**Proteome of wild-type Synechocystis sp. PCC 6803 cells grown on nitrate [1-403 of 1209]**

Synechocystis sp. PCC 6803 is a unicellular freshwater cyanobacterium widely used as a model for oxygenic photosynthesis. Here wild-type cells were grown photoautotrophically in BG-11 medium, with nitrate as the nitrogen source, to exponential phase (optical density at 730 nm of about 1.0), and whole-cell protein was analysed. Under these conditions nitrate is taken up by the NrtABCD transporter and reduced to ammonium by nitrate and nitrite reductases, using electrons from photosynthesis.

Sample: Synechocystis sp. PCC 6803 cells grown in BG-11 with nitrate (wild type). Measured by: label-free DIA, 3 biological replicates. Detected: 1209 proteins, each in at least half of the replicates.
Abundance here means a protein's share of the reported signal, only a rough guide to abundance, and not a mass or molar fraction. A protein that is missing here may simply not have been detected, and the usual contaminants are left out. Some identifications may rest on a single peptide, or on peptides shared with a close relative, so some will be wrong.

rank	gene	protein	amount (%)
1	psaL	Photosystem I reaction center subunit XI	3.9
2	psaC	Photosystem I iron-sulfur center	3.2
3	cpcC2	Phycobilisome 32.1 kDa linker polypeptide, phycocyanin-associated, rod 2	3.1
4	pilin	pilin	2.4
5	cpcB	C-phycocyanin beta subunit	2.4
6	apcA	Allophycocyanin alpha chain	2.2
7	cpcC1	Phycobilisome 32.1 kDa linker polypeptide, phycocyanin-associated, rod 1	2.1
8	psbC	Photosystem II CP43 reaction center protein	2
9	psaE	Photosystem I reaction center subunit IV	2
10	psaA	Photosystem I P700 chlorophyll a apoprotein A1	2
11	psaB	Photosystem I P700 chlorophyll a apoprotein A2	1.8
12	slr2094	D-fructose 1,6-bisphosphatase class 2/sedoheptulose 1,7-bisphosphatase	1.8
13	psbB	Photosystem II CP47 reaction center protein	1.8
14	psbD	Photosystem II D2 protein	1.5
15	atpA	ATP synthase subunit alpha	1.5
16	atpD	ATP synthase subunit beta	1.5
17	psbA2	Photosystem II protein D1 2	1.5
18	psaD	Photosystem I reaction center subunit II	1.4
19	periplasmic	periplasmic	1.4
20	cbbL	Ribulose bisphosphate carboxylase large chain	1.4
21	tuf	Elongation factor Tu	1.3
22	antioxidant	antioxidant	1.1
23	psbO	Photosystem II extrinsic protein O	1
24	glnA	Glutamine synthetase	0.95
25	fbaA	Fructose-bisphosphate aldolase class 2	0.93
26	slr1963	Orange carotenoid-binding protein	0.93
27	probable	probable	0.92
28	apcE	Phycobiliprotein ApcE	0.88
29	cpcA	C-phycocyanin alpha subunit	0.84
30	ccmK2	Carboxysome shell protein CcmK2	0.82
31	transketolase	transketolase	0.8
32	petH	Ferredoxin--NADP reductase	0.8
33	gap2	Glyceraldehyde-3-phosphate dehydrogenase 2	0.78
34	apcB	Allophycocyanin beta chain	0.73
35	rpsD	Small ribosomal subunit protein uS4	0.65
36	cpcD	Phycobilisome 8.9 kDa linker polypeptide, phycocyanin-associated, rod	0.64
37	groES	Co-chaperonin GroES	0.61
38	hup	DNA-binding protein HU	0.6
39	unknown	unknown	0.56
40	nrtA	Nitrate/nitrite binding protein NrtA	0.51
41	rplO	Large ribosomal subunit protein uL15	0.5
42	rpsS	Small ribosomal subunit protein uS19	0.5
43	hypothetical	Sll0359 protein	0.48
44	pgk	Phosphoglycerate kinase	0.46
45	rplK	Large ribosomal subunit protein uL11	0.45
46	rpsI	Small ribosomal subunit protein uS9	0.42
47	rpsE	Small ribosomal subunit protein uS5	0.42
48	dnaK2	Chaperone protein DnaK2	0.4
49	rplB	Large ribosomal subunit protein uL2	0.38
50	psaF	Photosystem I reaction center subunit III	0.37
51	ahcY	Adenosylhomocysteinase	0.34
52	ccmK1	Carboxysome shell protein CcmK1	0.34
53	putative	putative	0.33
54	cpcG	Phycobilisome rod-core linker polypeptide CpcG	0.33
55	serA	D-3-phosphoglycerate dehydrogenase	0.32
56	cbbS	Ribulose bisphosphate carboxylase small subunit	0.32
57	rplI	Large ribosomal subunit protein bL9	0.31
58	pnp	Polyribonucleotide nucleotidyltransferase	0.29
59	glgC	Glucose-1-phosphate adenylyltransferase	0.29
60	rplC	Large ribosomal subunit protein uL3	0.29
61	rpsM	Small ribosomal subunit protein uS13	0.27
62	ilvD	Dihydroxy-acid dehydratase	0.27
63	petA	Cytochrome f	0.26
64	rps1A	Small ribosomal subunit protein bS1A	0.26
65	psb28	Photosystem II reaction center Psb28 protein	0.26
66	glnB	Nitrogen regulatory protein P-II	0.25
67	sll1621	Peroxiredoxin sll1621	0.25
68	inosine-5'-monophosphate	inosine-5'-monophosphate	0.25
69	ssl2874	Putative regulatory protein ssl2874	0.24
70	gnd	6-phosphogluconate dehydrogenase, decarboxylating	0.24
71	fusA	Elongation factor G 1	0.24
72	rpoC2	DNA-directed RNA polymerase subunit beta'	0.24
73	rpoA	DNA-directed RNA polymerase subunit alpha	0.23
74	FKBP-type	FKBP-type	0.23
75	rpoB	DNA-directed RNA polymerase subunit beta	0.22
76	rpmE	Large ribosomal subunit protein bL31	0.22
77	hemL	Glutamate-1-semialdehyde 2,1-aminomutase	0.21
78	sll0227	Probable peptidyl-prolyl cis-trans isomerase sll0227	0.21
79	lexA	Transcription regulator LexA	0.21
80	ftsH4	ATP-dependent zinc metalloprotease FtsH 4	0.2
81	sll1021	Flotillin family inner membrane protein sll1021	0.19
82	pyruvate	pyruvate	0.19
83	slr1251	Peptidyl-prolyl cis-trans isomerase slr1251	0.19
84	rpsH	Small ribosomal subunit protein uS8	0.19
85	groEL1	Chaperonin GroEL 1	0.19
86	sll1951	S-layer protein	0.19
87	glutamate--ammonia	glutamate--ammonia	0.18
88	rpsJ	Small ribosomal subunit protein uS10	0.18
89	petC2	Cytochrome b6-f complex iron-sulfur subunit 2	0.18
90	rpsG	Small ribosomal subunit protein uS7	0.18
91	prk	Phosphoribulokinase	0.18
92	ccmK4	Carboxysome shell protein CcmK4	0.17
93	metK	S-adenosylmethionine synthase	0.17
94	periplasmic	periplasmic	0.17
95	ferredoxin--nitrite	ferredoxin--nitrite	0.17
96	ilvC	Ketol-acid reductoisomerase (NADP(+))	0.17
97	acnB	Aconitate hydratase B	0.16
98	dapL	LL-diaminopimelate aminotransferase	0.16
99	lpdA	Dihydrolipoyl dehydrogenase	0.16
100	ureC	Urease subunit alpha	0.16
101	rplA	Large ribosomal subunit protein uL1	0.16
102	phosphoglucomutase	phosphoglucomutase	0.16
103	carB	Carbamoyl phosphate synthase large chain	0.16
104	hypothetical	hypothetical	0.15
105	glgB	1,4-alpha-glucan branching enzyme GlgB	0.15
106	gltB	Ferredoxin-dependent glutamate synthase 1	0.15
107	rps1b	Small ribosomal subunit protein bS1B	0.15
108	trxA	Thioredoxin	0.15
109	rplX	Large ribosomal subunit protein uL24	0.14
110	rpoC1	DNA-directed RNA polymerase subunit gamma	0.14
111	rplN	Large ribosomal subunit protein uL14	0.14
112	rpsQ	Small ribosomal subunit protein uS17	0.14
113	molybdopterin	molybdopterin	0.14
114	soluble	soluble	0.14
115	groEL2	Chaperonin GroEL 2	0.14
116	rpmA	Large ribosomal subunit protein bL27	0.14
117	similar	similar	0.14
118	slr0453	Probable phosphoketolase	0.14
119	rplU	Large ribosomal subunit protein bL21	0.14
120	glycogen	glycogen	0.14
121	clpB2	Chaperone protein ClpB 2	0.14
122	sll0408	Putative thylakoid lumen peptidyl-prolyl cis-trans isomerase sll0408	0.14
123	ATP-dependent	ATP-dependent	0.14
124	gap1	Glyceraldehyde-3-phosphate dehydrogenase 1	0.13
125	cpcL	Photosystem I-associated linker protein CpcL	0.13
126	fabI	Enoyl-[acyl-carrier-protein] reductase [NADH] FabI	0.13
127	rpsB	Small ribosomal subunit protein uS2	0.13
128	kaiC3	Circadian clock protein KaiC3	0.13
129	ftsZ	Cell division protein FtsZ	0.12
130	eno	Enolase	0.12
131	hemF	Oxygen-dependent coproporphyrinogen-III oxidase	0.12
132	frr	Ribosome-recycling factor	0.12
133	isoamylase	isoamylase	0.12
134	psbV	Photosystem II extrinsic protein V	0.12
135	unknown	unknown	0.12
136	RNA-binding	RNA-binding	0.12
137	phosphate-binding	phosphate-binding	0.12
138	gshB	Glutathione synthetase	0.11
139	purH	Bifunctional purine biosynthesis protein PurH	0.11
140	apcC	Phycobilisome 7.8 kDa linker polypeptide, allophycocyanin-associated, core	0.11
141	glgA2	Probable glycogen synthase 2	0.11
142	acsA	Acetyl-coenzyme A synthetase	0.11
143	N-acetylmuramoyl-L-alanine	N-acetylmuramoyl-L-alanine	0.11
144	efp	Elongation factor P	0.11
145	psbU	Photosystem II extrinsic protein U	0.11
146	katG	Catalase-peroxidase	0.11
147	pheT	Phenylalanine--tRNA ligase beta subunit	0.11
148	ycf48	Photosystem II assembly lipoprotein Ycf48	0.11
149	tig	Trigger factor	0.11
150	chlP	Geranylgeranyl diphosphate reductase	0.1
151	slr1513	Membrane-associated protein slr1513	0.1
152	glgA1	Glycogen synthase 1	0.1
153	argZ	Bifunctional arginine dihydrolase/ornithine cyclodeaminase ArgZ	0.1
154	rplM	Large ribosomal subunit protein uL13	0.1
155	glyA	Serine hydroxymethyltransferase	0.1
156	fabG	3-oxoacyl-[acyl-carrier-protein] reductase	0.1
157	purA	Adenylosuccinate synthetase	0.1
158	ssb	Single-stranded DNA-binding protein 1	0.1
159	cphA	Cyanophycin synthetase	0.098
160	rpsT	Small ribosomal subunit protein bS20	0.097
161	hpf	Ribosome hibernation promotion factor	0.096
162	aspS	Aspartate--tRNA(Asp/Asn) ligase	0.096
163	dapF	Diaminopimelate epimerase	0.096
164	zwf	Glucose-6-phosphate 1-dehydrogenase	0.095
165	yidC	Membrane protein insertase YidC	0.094
166	ccmM	Carboxysome assembly protein CcmM	0.094
167	aroC	Chorismate synthase	0.093
168	gltS	Ferredoxin-dependent glutamate synthase 2	0.093
169	biotin	biotin	0.093
170	carA	Carbamoyl phosphate synthase small chain	0.092
171	argC	N-acetyl-gamma-glutamyl-phosphate reductase	0.092
172	pyk2	Pyruvate kinase 2	0.092
173	rplT	Large ribosomal subunit protein bL20	0.091
174	futA2	Iron uptake protein A2	0.091
175	hemE	Uroporphyrinogen decarboxylase	0.091
176	mRNA-binding	mRNA-binding	0.09
177	sat	Sulfate adenylyltransferase	0.089
178	GDP-fucose	GDP-fucose	0.088
179	fusB	Elongation factor G 2	0.087
180	rpmB	Large ribosomal subunit protein bL28	0.086
181	sll1298	Putative carboxymethylenebutenolidase	0.086
182	cysK	Cysteine synthase	0.084
183	ftsH2	ATP-dependent zinc metalloprotease FtsH 2	0.083
184	virginiamycin	virginiamycin	0.082
185	methyl-accepting	methyl-accepting	0.082
186	leuC	3-isopropylmalate dehydratase large subunit	0.082
187	pilus	pilus	0.08
188	hisD	Histidinol dehydrogenase	0.079
189	apcF	Allophycocyanin subunit beta-18	0.079
190	gyrB	DNA gyrase subunit B	0.078
191	GDP-mannose	GDP-mannose	0.078
192	argG	Argininosuccinate synthase	0.078
193	petB	Cytochrome b6	0.076
194	pgi	Glucose-6-phosphate isomerase	0.074
195	recA	Protein RecA	0.074
196	dnaK1	Chaperone protein dnaK1	0.073
197	acetohydroxy	acetohydroxy	0.073
198	futA1	Iron uptake protein A1	0.073
199	mrp	Iron-sulfur cluster carrier protein	0.072
200	ftsH3	ATP-dependent zinc metalloprotease FtsH 3	0.072
201	ndhK1	NAD(P)H-quinone oxidoreductase subunit K 1	0.071
202	gatB	Aspartyl/glutamyl-tRNA(Asn/Gln) amidotransferase subunit B	0.071
203	carboxysome	carboxysome	0.07
204	rub	Rubredoxin	0.07
205	rplD	Large ribosomal subunit protein uL4	0.07
206	pyrG	CTP synthase	0.069
207	pepA	Probable cytosol aminopeptidase	0.069
208	cynS	Cyanate hydratase	0.069
209	clpR	Putative ATP-dependent Clp protease proteolytic subunit-like	0.068
210	ileS	Isoleucine--tRNA ligase	0.068
211	sll0830	Elongation factor G-like protein	0.068
212	succinate	succinate	0.067
213	proline	proline	0.067
214	dnaK3	Chaperone protein dnaK3	0.066
215	NADH-dependent	NADH-dependent	0.066
216	sulfolipid	sulfolipid	0.066
217	aspC	Aspartate aminotransferase	0.066
218	sll0422	Isoaspartyl peptidase/L-asparaginase	0.066
219	opcA	Putative OxPP cycle protein OpcA	0.065
220	ssl1972	UPF0367 protein ssl1972	0.065
221	ureB	Urease subunit beta	0.065
222	slr0049	Carboxyaminopropylagmatine dehydrogenase	0.063
223	phosphoglycerate	phosphoglycerate	0.063
224	rpsC	Small ribosomal subunit protein uS3	0.063
225	aspartate	aspartate	0.063
226	ndhH	NAD(P)H-quinone oxidoreductase subunit H	0.062
227	rpsK	Small ribosomal subunit protein uS11	0.061
228	frmA	S-(hydroxymethyl)glutathione dehydrogenase	0.061
229	probable	probable	0.061
230	purD	Phosphoribosylamine--glycine ligase	0.06
231	secA	Protein translocase subunit SecA	0.06
232	sll0103	Uncharacterized protein sll0103	0.059
233	sll1771	Sll1771 protein	0.058
234	fabZ	3-hydroxyacyl-[acyl-carrier-protein] dehydratase FabZ	0.058
235	cmpA	Bicarbonate-binding protein CmpA	0.058
236	response	response	0.058
237	secY	Protein translocase subunit SecY	0.057
238	dnaJ1	Chaperone protein DnaJ 1	0.057
239	sir	Sulfite reductase [ferredoxin]	0.057
240	tpiA	Triosephosphate isomerase	0.056
241	gatA	Glutamyl-tRNA(Gln) amidotransferase subunit A	0.056
242	HtpG		0.056
243	murE	UDP-N-acetylmuramoyl-L-alanyl-D-glutamate--2,6-diaminopimelate ligase	0.056
244	slr0369	Cation or drug efflux system protein	0.055
245	similar	similar	0.055
246	type	type	0.055
247	UDP-glucose	UDP-glucose	0.054
248	guaA	GMP synthase [glutamine-hydrolyzing]	0.054
249	rplF	Large ribosomal subunit protein uL6	0.053
250	rplW	Large ribosomal subunit protein uL23	0.053
251	purF	Amidophosphoribosyltransferase	0.053
252	tsf	Elongation factor Ts	0.053
253	toxin	toxin	0.052
254	sll1491	Uncharacterized WD repeat-containing protein sll1491	0.052
255	dapB	4-hydroxy-tetrahydrodipicolinate reductase	0.052
256	purQ	Phosphoribosylformylglycinamidine synthase subunit PurQ	0.052
257	por	Light-dependent protochlorophyllide reductase	0.052
258	glmU	Bifunctional protein GlmU	0.051
259	putative	putative	0.051
260	sodB	Superoxide dismutase [Fe]	0.051
261	fabF	3-oxoacyl-[acyl-carrier-protein] synthase 2	0.051
262	bfrA	Bacterial ferritin	0.051
263	dxr	1-deoxy-D-xylulose 5-phosphate reductoisomerase	0.051
264	sll1258	Sll1258 protein	0.051
265	lpxA	Acyl-[acyl-carrier-protein]--UDP-N-acetylglucosamine O-acyltransferase	0.051
266	slr1128	Uncharacterized protein slr1128	0.051
267	sll0601	Deaminated glutathione amidase	0.051
268	atpG	ATP synthase gamma chain	0.051
269	purL	Phosphoribosylformylglycinamidine synthase subunit PurL	0.05
270	msrA1	Peptide methionine sulfoxide reductase MsrA 1	0.05
271	slr1223	Epimerase family protein slr1223	0.05
272	argD	Acetylornithine aminotransferase	0.05
273	glmS	Glutamine--fructose-6-phosphate aminotransferase [isomerizing]	0.049
274	slr1410	Uncharacterized WD repeat-containing protein slr1410	0.049
275	murC	UDP-N-acetylmuramate--L-alanine ligase	0.049
276	sll0041	Putative methyl-accepting chemotaxis protein sll0041	0.049
277	rplL	Large ribosomal subunit protein bL12	0.048
278	petE	Plastocyanin	0.048
279	gpmI	2,3-bisphosphoglycerate-independent phosphoglycerate mutase	0.048
280	ndhA	NAD(P)H-quinone oxidoreductase subunit 1	0.048
281	rpe	Ribulose-phosphate 3-epimerase	0.048
282	rplQ	Large ribosomal subunit protein bL17	0.047
283	cphB	Cyanophycinase	0.047
284	apcD	Allophycocyanin subunit alpha-B	0.047
285	gdhA	NADP-specific glutamate dehydrogenase	0.047
286	slr1322	Metalloprotease slr1322	0.047
287	leuS	Leucine--tRNA ligase	0.046
288	slr1409	WD repeat-containing protein slr1409	0.046
289	rbcR	Probable RuBisCO transcriptional regulator	0.046
290	malic	malic	0.045
291	slr0782	L-amino acid dehydrogenase	0.045
292	glutathione	glutathione	0.045
293	hemB	Delta-aminolevulinic acid dehydratase	0.045
294	flpA	Protein FLAP1 homolog A	0.044
295	thrC	Threonine synthase	0.044
296	grpE	Protein GrpE	0.044
297	long-chain-fatty-acid	long-chain-fatty-acid	0.044
298	sll0997	Probable thylakoid lumen protein sll0997	0.044
299	thrS	Threonine--tRNA ligase	0.044
300	phaA	Acetyl-CoA acetyltransferase	0.043
301	ppc	Phosphoenolpyruvate carboxylase	0.043
302	secD	Protein translocase subunit SecD	0.043
303	rpsR	Small ribosomal subunit protein bS18	0.043
304	perosamine	perosamine	0.043
305	asd	Aspartate-semialdehyde dehydrogenase	0.043
306	bipA	Large ribosomal subunit assembly factor BipA	0.043
307	non-heme	non-heme	0.043
308	anmK	Anhydro-N-acetylmuramic acid kinase	0.043
309	dxs	1-deoxy-D-xylulose-5-phosphate synthase	0.042
310	lpxD	UDP-3-O-acylglucosamine N-acyltransferase	0.042
311	icd	Isocitrate dehydrogenase [NADP]	0.042
312	dnaN	Beta sliding clamp	0.041
313	pcyA	Phycocyanobilin:ferredoxin oxidoreductase	0.041
314	murF	UDP-N-acetylmuramoyl-tripeptide--D-alanyl-D-alanine ligase	0.04
315	sll0163	Uncharacterized WD repeat-containing protein sll0163	0.04
316	prs	Ribose-phosphate pyrophosphokinase	0.04
317	hemA	Glutamyl-tRNA reductase	0.04
318	thiC	Phosphomethylpyrimidine synthase	0.04
319	ddl	D-alanine--D-alanine ligase	0.04
320	mdh	Malate dehydrogenase	0.04
321	cpcS1	Chromophore lyase CpcS/CpeS 1	0.04
322	glyQ	Glycine--tRNA ligase alpha subunit	0.04
323	diaphorase	diaphorase	0.04
324	rpsN	Small ribosomal subunit protein uS14	0.04
325	hydrogenase	hydrogenase	0.04
326	sll1783	Uncharacterized protein sll1783	0.04
327	pleiotropic	pleiotropic	0.039
328	two-component	two-component	0.039
329	dfa3	Putative diflavin flavoprotein A 3	0.039
330	2-hydroxyhepta-2	2-hydroxyhepta-2,4-diene-1,7-dioate	0.039
331	gyrA	DNA gyrase subunit A	0.039
332	spkC	Serine/threonine-protein kinase C	0.039
333	slr0678	Putative biopolymer transport protein ExbD	0.039
334	glgP	Glycogen phosphorylase	0.038
335	aroA	3-phosphoshikimate 1-carboxyvinyltransferase	0.038
336	prfA	Peptide chain release factor 1	0.038
337	pyridine	pyridine	0.038
338	psbE	Cytochrome b559 subunit alpha	0.038
339	type	type	0.037
340	hhoA	Putative serine protease HhoA	0.037
341	slr2131	Cation or drug efflux system protein	0.037
342	slr0537	Uncharacterized sugar kinase slr0537	0.037
343	vipp1	Membrane-associated protein Vipp1	0.037
344	sll1526	Uncharacterized protein sll1526	0.036
345	bfrB	Bacterioferritin BfrB	0.036
346	zam	Acetazolamide conferring resistance protein zam	0.036
347	ftrV	Ferredoxin-thioredoxin reductase, variable chain	0.036
348	ppa	Inorganic pyrophosphatase	0.036
349	ccmL	Carboxysome shell vertex protein CcmL	0.036
350	proA2	Gamma-glutamyl phosphate reductase 2	0.036
351	ndhI	NAD(P)H-quinone oxidoreductase subunit I	0.036
352	nusG	Transcription termination/antitermination protein NusG	0.035
353	tal	Transaldolase	0.035
354	cysteine	cysteine	0.035
355	mannose-1-phosphate	mannose-1-phosphate	0.035
356	twitching	twitching	0.035
357	rplR	Large ribosomal subunit protein uL18	0.035
358	rpmJ	Large ribosomal subunit protein bL36	0.034
359	rplS	Large ribosomal subunit protein bL19	0.034
360	hom	Homoserine dehydrogenase	0.034
361	metH	Methionine synthase	0.034
362	adk1	Adenylate kinase 1	0.034
363	acetolactate	acetolactate	0.034
364	alanine	alanine	0.034
365	urea	urea	0.034
366	mrgA	Protein MrgA	0.034
367	sigA	RNA polymerase sigma factor SigA	0.033
368	slr1140	3-amino-5-hydroxybenzoic acid synthase	0.033
369	serS	Serine--tRNA ligase	0.033
370	rpmF	Large ribosomal subunit protein bL32	0.033
371	sll1654	Universal stress protein Sll1654	0.033
372	rpsU	Small ribosomal subunit protein bS21	0.033
373	L-threonine	L-threonine	0.033
374	slr0821	Putative sulfur carrier protein slr0821	0.033
375	nrtC	Nitrate import ATP-binding protein NrtC	0.033
376	trpB	Tryptophan synthase beta chain	0.032
377	kaiC1	Circadian clock oscillator protein KaiC 1	0.032
378	ycf4	Photosystem I assembly protein Ycf4	0.032
379	ydiU	Protein nucleotidyltransferase YdiU	0.032
380	oligopeptide	oligopeptide	0.032
381	chloroplastic	chloroplastic	0.032
382	aminopeptidase	aminopeptidase	0.032
383	argJ	Arginine biosynthesis bifunctional protein ArgJ	0.032
384	cpcT	Chromophore lyase CpcT/CpeT	0.032
385	slr1919	Uncharacterized protein slr1919	0.031
386	lysA	Diaminopimelate decarboxylase	0.031
387	sll1734	Sll1734 protein	0.031
388	sodium-dependent	sodium-dependent	0.031
389	stpA	Glucosylglycerol-phosphate phosphatase	0.031
390	leuA	2-isopropylmalate synthase	0.031
391	sepF	Cell division protein SepF	0.031
392	sll1118	UPF0145 protein sll118	0.031
393	valS	Valine--tRNA ligase	0.031
394	slr1034	Thylakoid-associated single-stranded DNA-binding protein slr1034	0.031
395	rplE	Large ribosomal subunit protein uL5	0.031
396	plsX	Phosphate acyltransferase	0.03
397	phaB	Acetoacetyl-CoA reductase	0.03
398	chlI	Magnesium-chelatase subunit ChlI	0.03
399	pyrC'	Probable dihydroorotase-like protein	0.03
400	UDP-glucose	UDP-glucose	0.03
401	NADP-thioredoxin	NADP-thioredoxin	0.03
402	ccaA	Carbonic anhydrase	0.03
403	fbp	Fructose-1,6-bisphosphatase class 1	0.03

Values are each protein's share of the total measured protein signal, not absolute amounts. The photosynthetic machinery dominates the top of the list: photosystem I subunits (PsaL, PsaC, PsaA/B), photosystem II core proteins (CP43, CP47, D1, D2, PsbO) and phycobilisome components (phycocyanin, allophycocyanin and their linkers), with Calvin–Benson cycle enzymes such as RuBisCO large chain and the bifunctional FBPase/SBPase close behind. Nitrogen assimilation is also prominent, with glutamine synthetase GlnA and the periplasmic nitrate/nitrite-binding protein NrtA ranking among the most abundant proteins, in keeping with growth on nitrate.